Title: Proteome of Pseudomonas putida KT2440 with CRISPRi repression of PP_0368, PP_0812 and PP_1769 compared with a control strain

CRISPR interference uses a catalytically inactive Cas9 and guide RNAs to block transcription of target genes. This isoprenol-producing P. putida KT2440 strain carries a guide array against PP_0368 (an acyl-CoA dehydrogenase), PP_0812 (cyoA, a subunit of the cytochrome bo3 ubiquinol oxidase) and PP_1769. It is compared with a control CRISPRi strain without targeting guides.

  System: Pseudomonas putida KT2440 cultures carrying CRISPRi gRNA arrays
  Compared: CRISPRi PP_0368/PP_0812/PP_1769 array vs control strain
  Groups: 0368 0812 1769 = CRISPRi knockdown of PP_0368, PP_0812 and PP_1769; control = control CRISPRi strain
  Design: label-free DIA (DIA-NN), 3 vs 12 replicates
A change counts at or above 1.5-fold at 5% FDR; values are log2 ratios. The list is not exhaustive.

Of 1471 proteins compared, 3 were higher and 10 lower in “0368 0812 1769” than in “control”.

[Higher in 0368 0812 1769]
gene_name,accession,name,log2_ratio,replicates_agreeing,q
fpvA,Q88F81,"Outer membrane ferripyoverdine receptor FpvA, TonB-dependent",+5.0,3/3,0.02
fadB,Q88L02,Fatty acid oxidation complex subunit alpha,+1.4,3/3,0.04

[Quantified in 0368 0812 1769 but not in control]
gene,accession,name,replicates_detected
fumC-I,Q88PA6,Fumarate hydratase class II,3/3

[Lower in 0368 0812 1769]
gene,accession,protein_name,log2_ratio,replicates_agreeing,q
PP_2662,Q88JI7,Porin domain-containing protein,-5.4,3/3,0.02
PP_0368,Q88QW6,Acyl-CoA dehydrogenase,-3.9,3/3,0.001
PP_2663,Q88JI6,GfdT protein,-2.1,3/3,0.04
aceA,Q88FI0,Isocitrate lyase,-2.0,3/3,0.04
sucD,Q88FB3,Succinate--CoA ligase,-1.6,3/3,0.02
sucC,Q88FB2,Succinate--CoA ligase [ADP-forming] subunit beta,-1.6,3/3,0.04
pqqC,Q88QV6,Pyrroloquinoline-quinone synthase,-1.3,3/3,0.02

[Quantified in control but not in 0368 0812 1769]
gene,protein_id,protein_name,replicates_detected
PP_2664,Q88JI5,histidine kinase,12/12
PP_2673,Q88JH6,Pentapeptide repeat family protein,11/12
osmC,Q88RP0,"Stress-induced peroxiredoxin, lipoyl-dependent peroxidase",10/12

PP_0368 drops about fourteenfold, while the PP_0812 and PP_1769 products are not among the changed proteins. The ferripyoverdine receptor FpvA rises about thirtyfold, and class II fumarase is detected only in the engineered strain; both are typical responses of pseudomonads to iron limitation. Similar shifts, including lower isocitrate lyase and succinyl-CoA ligase, appear in many strains sharing the PP_0368 guide, so they need not be caused by the other two guides.